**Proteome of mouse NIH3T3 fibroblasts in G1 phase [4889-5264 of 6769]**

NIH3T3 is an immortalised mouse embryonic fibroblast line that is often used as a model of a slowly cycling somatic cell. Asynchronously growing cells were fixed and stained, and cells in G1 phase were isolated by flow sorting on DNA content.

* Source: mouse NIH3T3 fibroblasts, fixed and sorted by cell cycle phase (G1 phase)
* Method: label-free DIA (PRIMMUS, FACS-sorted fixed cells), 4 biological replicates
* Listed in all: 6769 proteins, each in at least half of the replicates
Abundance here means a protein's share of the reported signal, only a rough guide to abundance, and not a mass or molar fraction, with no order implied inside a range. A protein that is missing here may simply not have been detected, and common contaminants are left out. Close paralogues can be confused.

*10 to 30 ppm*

* Aagab
* Aar2
* Abcb8
* Abhd4
* Abitram
* Abl2
* Abraxas2
* Acbd5
* Acsf3
* Acss2
* Acyp1
* Adat1
* Adat3
* Aff4
* Agpat3
* Agrn
* Akap10
* Alg3
* Alkbh3
* Alkbh8
* Ambra1
* Ammecr1
* Amotl2
* Anapc10
* Angptl2
* Ankrd11
* Ankrd13a
* Anxa8
* Aplf
* Arap1
* Arfgef1
* Arhgef25
* Arl14ep
* Asxl1
* Atad5
* Atf2
* Atg2a
* Atg4b
* Atm
* Atp2c1
* Atp6v0a2
* Atp9b
* Atxn1
* B3gat3
* B4gat1
* Bag4
* Bcap29
* Bcs1l
* Bet1
* Bloc1s1
* Bud13
* C1galt1c1
* Cars2
* Casp7
* Cavin4
* Ccdc174
* Ccdc51
* Ccdc97
* Ccnc
* Ccnyl1
* Cdca7l
* Cdk18
* Cdkal1
* Cep20
* Cep250
* Cep76
* Cgn
* Chchd6
* Chd1l
* Chkb
* Chm
* Cilk1
* Clcc1
* Clcn7
* Cldnd1
* Clk2
* Clspn
* Cmss1
* Cnot6
* Cnot7
* Cnpy4
* Cnst
* Cntrob
* Coq5
* Coq9
* Cox20
* Csad
* Csf1
* Cwf19l2
* Cyb5r4
* Deptor
* Dhcr7
* Diaph2
* Dip2a
* Dlg3
* Dnajb2
* Dpcd
* Dph6
* Dpp8
* Dtd2
* Dym
* Eaf1
* Ece1
* Echdc2
* Edem3
* Ehbp1
* Eif2ak3
* Elf1
* Elp6
* Emc10
* Eml3
* Enpp1
* Eogt
* Ep400
* Epg5
* Epha4
* Ephb4
* Etv6
* Faim
* Fancd2
* Fastkd5
* Fbxl8
* Fbxo7
* Fdx2
* Fgd1
* Fgd3
* Fgfr1
* Flad1
* Flcn
* Fmc1
* Fmnl2
* Foxc2
* Fstl1
* Fut8
* Gatc
* Gbe1
* Gchfr
* Ggct
* Ggcx
* Gli2
* Gmeb1
* Golga7
* Gpatch8
* Gpn1
* Gpr107
* Gpr108
* Gprasp2
* Gpt2
* Gstt3
* Gtf2h2
* Gtf2h3
* H2-T23
* Hcfc2
* Hmgn3
* Iap
* Ifrd2
* Inpp5f
* Iqcb1
* Irs1
* Itpr1
* Itpr2
* Jup
* Kat2a
* Kat8
* Katnal1
* Kif18b
* Kif22
* Kit
* Klhl42
* L3mbtl2
* Lgals8
* Lhfpl4
* Lipt1
* Lmo4
* Lpgat1
* Lrch2
* Lrrc42
* Lrrc57
* Lsp1
* Lzts2
* Mab21l1
* Maml1
* Map2k7
* Map3k2
* Map3k20
* Mast4
* Mccc2
* Mcts2
* Mcub
* Med13
* Med26
* Med27
* Men1
* Met
* Micall1
* Mief2
* Mis12
* Mmtag2
* Mocs2
* Mocs3
* Mrpl42
* Mrrf
* Msantd2
* Mtcl3
* Mtmr6
* Mtmr9
* Mtrfr
* Myl6b
* Nadk
* Naf1
* Nanp
* Nbr1
* Ncoa3
* Ndufb8
* Nfatc4
* Nfrkb
* Nfyb
* Nherf2
* Nit1
* Nme3
* Nprl3
* Nrp1
* Nsun5
* Nup42
* Ogn
* Orc5
* Oxnad1
* P3h2
* Pan3
* Parp9
* Pask
* Pbx1
* Pcgf2
* Pcif1
* Pcmtd2
* Pdgfra
* Pdzrn3
* Pex11b
* Pex13
* Pex39
* Pggt1b
* Phf20l1
* Pias1
* Pik3cd
* Pikfyve
* Pisd
* Pkp2
* Plaat3
* Plk1
* Pmm1
* Polr3h
* Polr3k
* Ppp1r2
* Prkd2
* Prmt9
* Prr12
* Prrx2
* Psrc1
* Pten
* Ptprg
* Q3TTL0, Uncharacterized protein C3orf38 homolog
* Q5EBG8, Uncharacterized protein C1orf50 homolog
* Rab4a
* Rab8b
* Racgap1
* Raet1b
* Ralbp1
* Rbck1
* Rbm12b2
* Rbsn
* Rc3h1
* Rcbtb1
* Rimoc1
* Rmdn1
* Rnf10
* Rnf121
* Rngtt
* Rpusd2
* Rrm2
* Rtf2
* Rusf1
* Sco1
* Sec11c
* Sec61a2
* Shq1
* Sirt6
* Slc17a5
* Slc27a4
* Slc39a6
* Slc44a2
* Slc4a7
* Slco2a1
* Smg5
* Smg6
* Smg7
* Smg8
* Smtn
* Spice1
* Steep1
* Strbp
* Supt7l
* Tab2
* Tada3
* Taf12
* Taf1c
* Tapt1
* Tbc1d2
* Tbc1d22a
* Tbc1d2b
* Telo2
* Terf2
* Tfb2m
* Tgoln1
* Thap11
* Them6
* Ticrr
* Timm17a
* Tle1
* Tlk1
* Tmem201
* Tmem230
* Tmem245
* Tmem41b
* Tmem9b
* Tmf1
* Tmod2
* Tnc
* Tnfaip2
* Tnfaip8
* Tnip1
* Tor2a
* Tp53bp2
* Trappc10
* Trim2
* Trim24
* Trub1
* Ttc33
* Ttf1
* Txndc15
* Txnl4b
* Tyw1
* Ubac1
* Ube2t
* Ube2v2
* Ube4a
* Ubp1
* Ubr3
* Uhrf2
* Urm1
* Usp3
* Usp46
* Vdr
* Wdr13
* Wdr45
* Wdr59
* Wdr81
* Xaf1
* Xpnpep2
* Yju2
* Zbed6
* Zcchc4
* Zeb2
* Zfand5
* Zftraf1
* Zhx1
* Zhx2
* Zmym3
* Zmym5
* Znf280c
* Znf431
* Znf462
* Znf592
* Znf608
* Znf706
* Znf771
* Znfx1